## Chlamydomonas reinhardtii CHLRE_01g033832v5 DEAD box RNA helicase

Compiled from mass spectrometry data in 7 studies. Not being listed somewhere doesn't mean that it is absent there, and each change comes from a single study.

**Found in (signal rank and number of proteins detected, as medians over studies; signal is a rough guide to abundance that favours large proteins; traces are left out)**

• cultured cells	rank 2200 of 3600 (5 studies, 1400 to 3300)

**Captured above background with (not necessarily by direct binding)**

• HA-tagged uL5 pull-down (chloramphenicol) vs untagged control pull-down, in anti-HA pull-downs from Chlamydomonas reinhardtii cells: 14x (n=3)
• HA-tagged uS3 pull-down (chloramphenicol) vs wild-type untagged control pull-down, in anti-HA pull-downs from Chlamydomonas reinhardtii cells: quantified only in uS3 chloramphenicol (n=3)
• uL5c-HA pull-down vs untagged control, both after 15 min at 40 °C, in anti-HA pull-downs of plastid ribosomes (uL5c-HA) from Chlamydomonas reinhardtii CC-1690 cells vs anti-HA pull-downs from Chlamydomonas reinhardtii CC-1690 cells without HA-tagged protein: 6.1x (n=3)